Apoptosis-linked gene 2-interacting protein X 1 (alx-1) in Caenorhabditis elegans

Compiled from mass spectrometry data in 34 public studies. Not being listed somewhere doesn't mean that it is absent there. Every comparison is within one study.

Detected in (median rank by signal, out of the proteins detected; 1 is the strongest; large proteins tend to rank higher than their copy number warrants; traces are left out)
• dauer larva [#320 of 3100 (1 study)]
• whole animal [#510 of 4700 (4 studies, 310 to 1500)]
• young adult [#690 of 4900 (3 studies, 540 to 780)]
• larva [#590 of 3300 (1 study)]
• whole organism [#710 of 4100 (6 studies, 500 to 900)]
• adult worm [#510 of 2100 (1 study)]
• whole body [#880 of 5100 (9 studies, middle half 710 to 1200)]
• whole worm [#490 of 1400 (1 study)]
• intestine [#680 of 2100 (1 study)]
• L4 larva [#910 of 3800 (2 studies, 690 to 1100)]
• gonad [#760 of 2500 (1 study)]
• embryo [#680 of 1900 (1 study)]
• gravid adult [#1200 of 3400 (1 study)]

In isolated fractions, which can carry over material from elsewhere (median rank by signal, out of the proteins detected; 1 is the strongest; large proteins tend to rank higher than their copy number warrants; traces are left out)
• whole-animal lysate, insoluble fraction [#180 of 2700 (1 study)]
• whole-animal lysate, soluble fraction [#380 of 4000 (1 study)]
• L4 larva, mitochondria [#850 of 5900 (1 study)]
• whole animal, insoluble fraction [#730 of 3900 (1 study)]
• whole animal, polysomes [#790 of 2900 (1 study)]

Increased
• whole adult C. elegans worms | day 15 vs day 1 of adulthood, wild type | 1.7-fold (n=4)
• whole day 5 adult Caenorhabditis elegans worms | rpn-6 RNAi vs empty vector RNAi | quantified only in rpn-6 RNAi (n=3)

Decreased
• whole daf-2(e1370) mutant Caenorhabditis elegans larvae | L3 larvae (exiting dauer) vs dauer larvae | 2.7-fold (n=3)

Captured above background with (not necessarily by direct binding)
• streptavidin pull-downs from L4-stage Caenorhabditis elegans worms grown on OP50 with biotin at 25 C | MSTR-1::TurboID pull-down vs wild-type N2 (no TurboID) | quantified only in MSTR-1 TurboID (n=3)
• streptavidin pull-downs of biotinylated proteins from whole Caenorhabditis elegans animals | DAF-16::TurboID pull-down vs control line pull-down, wild-type background | 24-fold (n=3)
• TurboID proximity-labelling pull-downs from adult Caenorhabditis elegans | TurboID::NPP-14 pull-down vs TurboID::PIE-1 3'UTR control | 2-fold (n=3)